# Homo sapiens STK31 Serine/threonine-protein kinase 31

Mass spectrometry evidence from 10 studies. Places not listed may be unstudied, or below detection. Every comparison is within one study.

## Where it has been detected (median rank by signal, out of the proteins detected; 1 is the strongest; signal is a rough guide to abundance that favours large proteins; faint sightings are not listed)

- testis  no. 150 of 3900 (2 studies, 87 to 220)
- oocytes  no. 370 of 1900 (1 study)
- esophagus  no. 1100 of 1600 (1 study)
- sperm  no. 2200 of 6300 (2 studies, 1100 to 3200)
- RPE1 cells  no. 1800 of 2900 (1 study)
- heart left ventricle  no. 1700 of 2500 (1 study)

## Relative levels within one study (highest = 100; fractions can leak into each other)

- NOMO-1 cells 100, MOLM-16 cells 85

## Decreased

- human pancreatic ductal adenocarcinoma cells | sotorasib (5 days) vs DMSO | 2.4-fold (n=3)
- formalin-fixed paraffin-embedded testis biopsies from men with azoospermia | Sertoli cell only syndrome vs obstructive azoospermia with normal spermatogenesis | 1.6-fold (n=9)